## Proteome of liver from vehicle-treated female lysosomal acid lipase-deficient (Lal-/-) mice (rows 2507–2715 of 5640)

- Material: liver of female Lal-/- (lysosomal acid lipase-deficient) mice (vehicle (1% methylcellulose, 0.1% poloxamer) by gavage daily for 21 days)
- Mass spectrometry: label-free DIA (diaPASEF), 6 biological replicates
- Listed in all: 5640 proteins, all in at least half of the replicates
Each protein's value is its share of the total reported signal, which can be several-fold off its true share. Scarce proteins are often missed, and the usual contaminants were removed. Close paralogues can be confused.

- Cirbp  49 ppm
- Bag1  49 ppm
- Pdzd8  49 ppm
- Gnpda2  49 ppm
- Mtrex  49 ppm
- Celf2  49 ppm
- Cnp  49 ppm
- Dhcr7  49 ppm
- Fbln5  49 ppm
- Nhlrc3  49 ppm
- Snap29  49 ppm
- Hnrnpll  49 ppm
- Ptgis  49 ppm
- Gucy1a1  49 ppm
- Tbc1d22a  49 ppm
- Safb2  49 ppm
- Ptch2  49 ppm
- Stt3b  48 ppm
- Mrps6  48 ppm
- Hspa4l  48 ppm
- Prkaa2  48 ppm
- Pyhin1  48 ppm
- Snw1  48 ppm
- Rab21  48 ppm
- Prpsap1  48 ppm
- Vps36  48 ppm
- Ddah2  48 ppm
- Tango2  48 ppm
- Mink1  48 ppm
- Adprs  48 ppm
- Dis3l2  48 ppm
- Uba3  48 ppm
- Hectd3  48 ppm
- Mrpl13  48 ppm
- Cyth4  48 ppm
- Rbm47  48 ppm
- Ptprb  48 ppm, found in 5 of 6
- Xxylt1  48 ppm
- Ctsf  48 ppm
- Lsm3  48 ppm
- Rufy3  48 ppm
- Osbpl1a  48 ppm
- Ranbp2  48 ppm
- Pgap1  48 ppm
- Pld4  47 ppm
- Pds5b  47 ppm
- Thnsl2  47 ppm
- Ppp4r3a  47 ppm
- Cdc5l  47 ppm
- Rab7b  47 ppm
- Lbp  47 ppm
- F11r  47 ppm
- Ankfy1  47 ppm
- Afmid  47 ppm
- Tbc1d24  47 ppm
- Btf3  47 ppm
- Fcgr4  47 ppm
- Krt7  47 ppm
- Tor1aip2  47 ppm
- Ipo7  47 ppm
- Fam136a  47 ppm
- Son  47 ppm
- Orm1  47 ppm
- Arhgap45  47 ppm
- Gfpt1  47 ppm
- Myadm  47 ppm
- Lgals8  47 ppm
- Mmgt1  47 ppm
- Dnajc10  47 ppm
- Scrn2  47 ppm
- Thyn1  47 ppm
- Mbl1  47 ppm
- Polr2b  47 ppm
- Tradd  47 ppm
- Xrcc5  47 ppm
- Clip1  47 ppm
- Mtnd5  47 ppm
- Snrpg  47 ppm
- Usp47  47 ppm
- Dcaf11  47 ppm
- Rtn4ip1  47 ppm
- Sec16b  46 ppm
- Gng2  46 ppm
- Fkbp10  46 ppm
- Ap1s2  46 ppm
- Adgre5  46 ppm
- Mrpl28  46 ppm
- Wdr26  46 ppm
- Commd5  46 ppm
- Ei24  46 ppm
- Pcbd2  46 ppm
- Gimap4  46 ppm
- Tiprl  46 ppm
- Trappc2l  46 ppm
- Prpf31  46 ppm
- Idh3g  46 ppm
- Hnrnph1  46 ppm
- Erh  46 ppm
- Slc29a1  46 ppm
- Wnk1  46 ppm
- Hars2  46 ppm
- Cpsf2  46 ppm
- Ppp6r3  46 ppm
- Tor1b  46 ppm
- Herc4  46 ppm
- Ppm1a  46 ppm
- Rnf213  46 ppm
- Ppcs  46 ppm
- Ddx46  46 ppm
- Acbd3  46 ppm
- Rcc1  46 ppm
- Dennd4c  45 ppm
- Macroh2a2  45 ppm
- Parvg  45 ppm
- Dctn4  45 ppm
- Pctp  45 ppm
- Mrpl19  45 ppm
- Slc27a4  45 ppm
- Cops6  45 ppm
- Tprkb  45 ppm
- Ranbp3  45 ppm
- Hdhd5  45 ppm
- Mtmr12  45 ppm
- Letmd1  45 ppm
- Aspg  45 ppm
- Ociad1  45 ppm
- Eps8l2  45 ppm
- Mrps10  45 ppm
- Septin5  45 ppm
- Map2k3  45 ppm
- Renbp  45 ppm
- Rmdn2  45 ppm
- Ig lambda-1 chain C region (P01843)  45 ppm
- Casp8  45 ppm
- Krt19  45 ppm
- Hycc1  45 ppm
- Klkb1  45 ppm
- Selenof  45 ppm
- Mrps26  45 ppm
- Emb  45 ppm
- Fbxo4  45 ppm
- Plod3  45 ppm
- Lilrb4a  45 ppm
- Ccdc47  45 ppm
- Xpnpep3  45 ppm
- Sdcbp  45 ppm
- Mrpl43  45 ppm
- Itgb5  45 ppm
- Efr3a  45 ppm
- Rbm14  45 ppm
- Mmp8  45 ppm
- Fen1  45 ppm
- Nudt19  45 ppm
- Slc37a2  45 ppm
- Pik3c3  45 ppm
- Mrps22  45 ppm
- Yipf3  45 ppm
- Atg3  45 ppm
- Xylt1  44 ppm, found in 5 of 6
- P4ha1  44 ppm
- Dag1  44 ppm
- Lrrfip2  44 ppm
- Farp1  44 ppm
- Washc5  44 ppm
- Chchd2  44 ppm
- Psmg2  44 ppm
- Acap2  44 ppm
- Psmf1  44 ppm
- Ctsk  44 ppm
- Rbbp4  44 ppm
- Fnbp1  44 ppm
- Ig heavy chain V region 5-84 (P18525)  44 ppm
- Nup62  44 ppm
- Eif2b2  44 ppm
- Chpt1  44 ppm
- Prpsap2  44 ppm
- Nmi  44 ppm
- Rasa3  44 ppm
- Ccdc91  44 ppm
- Snap23  44 ppm
- Ogt  44 ppm
- Prpf39  44 ppm
- Rab19  44 ppm
- Pgm2l1  44 ppm
- Ptk2b  44 ppm
- Nup54  44 ppm
- Msr1  44 ppm
- Pycr2  44 ppm
- Usp8  44 ppm
- Rabl3  43 ppm, found in 3 of 6
- Dmac2l  43 ppm
- Coq3  43 ppm
- Dars2  43 ppm
- Mpv17  43 ppm
- Mrpl40  43 ppm
- Vps25  43 ppm
- Ankrd44  43 ppm
- Mrpl39  43 ppm
- Asns  43 ppm, found in 5 of 6
- Add1  43 ppm
- Ppih  43 ppm
- Ptpre  43 ppm
- Cpped1  43 ppm
- Abhd11  43 ppm
- Prorsd1  43 ppm
- Parp12  43 ppm
- Rap2c  43 ppm
- Smad1  43 ppm
- Supv3l1  43 ppm